## Solanum lycopersicum S-adenosylmethionine synthase 3 (SAM3)

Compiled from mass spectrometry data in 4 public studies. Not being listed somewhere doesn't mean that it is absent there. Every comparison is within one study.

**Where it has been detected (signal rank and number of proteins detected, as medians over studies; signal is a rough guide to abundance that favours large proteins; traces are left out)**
- stamen [rank 260 of 2100 (1 study)]
- leaf [rank 1100 of 2100 (1 study)]

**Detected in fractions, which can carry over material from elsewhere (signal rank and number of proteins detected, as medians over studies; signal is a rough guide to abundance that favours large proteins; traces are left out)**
- phloem exudate [rank 48 of 1900 (1 study)]

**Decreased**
- xylem sap of hydroponically grown tomato plants; 300 µM MnCl2 vs 4.6 µM MnCl2 (8 days): 2.5× (n=6)